## Drosophila melanogaster tyn (RE15579p)

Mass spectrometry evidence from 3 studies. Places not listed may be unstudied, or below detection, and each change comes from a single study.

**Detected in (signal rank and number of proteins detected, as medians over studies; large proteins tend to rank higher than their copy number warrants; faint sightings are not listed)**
* flight muscle: rank 720 of 2200 (1 study)

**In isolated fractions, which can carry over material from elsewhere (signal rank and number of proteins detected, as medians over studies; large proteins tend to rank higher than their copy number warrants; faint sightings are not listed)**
* embryo, nuclear matrix: rank 300 of 1300 (1 study)

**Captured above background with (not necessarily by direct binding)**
* anti-protein A pull-downs from cryo-milled Drosophila melanogaster embryos; NTAP-Ph pull-down vs mock pull-down: 2.2-fold (n=3)